**Pole3, DNA polymerase epsilon subunit 3, Rattus norvegicus**

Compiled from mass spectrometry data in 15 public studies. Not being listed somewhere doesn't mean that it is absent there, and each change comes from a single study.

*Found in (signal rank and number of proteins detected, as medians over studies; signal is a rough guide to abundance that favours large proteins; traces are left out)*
- testis [no. 1200 of 2900 (3 studies, 1200 to 2400)]
- astrocytes [no. 1600 of 3700 (1 study)]
- INS-1 832/13 cells [no. 1800 of 3200 (1 study)]
- spleen [no. 1600 of 2600 (1 study)]
- PC12 cells [no. 2100 of 3900 (1 study)]
- INS-1E cells [no. 4100 of 10000 (1 study)]
- kidney [no. 3600 of 7600 (2 studies, 2700 to 4400)]
- spermatocytes [no. 2800 of 4300 (1 study)]
- cardiomyocytes [no. 3000 of 4700 (2 studies, 2200 to 3700)]
- liver [no. 3000 of 4800 (2 studies, 1200 to 4900)]
- NR8383 cells [no. 3500 of 6000 (1 study)]
- bone marrow mesenchymal stromal cells [no. 4800 of 7300 (1 study)]

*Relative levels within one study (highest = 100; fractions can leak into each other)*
- testis 100, kidney 29
- fractions of INS-1E cells: cytoplasm 100, whole 67, nucleus 36, membranes 32

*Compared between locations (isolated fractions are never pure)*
- Rattus norvegicus INS-1E cells | membrane fraction vs total lysate | 2.6× lower (n=3)
- Rattus norvegicus INS-1E cells | nucleus vs total lysate | 1.9× lower (n=3)
- Rattus norvegicus | testis vs liver, both fresh frozen | 13× higher (n=4)
- Rattus norvegicus | testis vs kidney | 2.7× higher (n=4)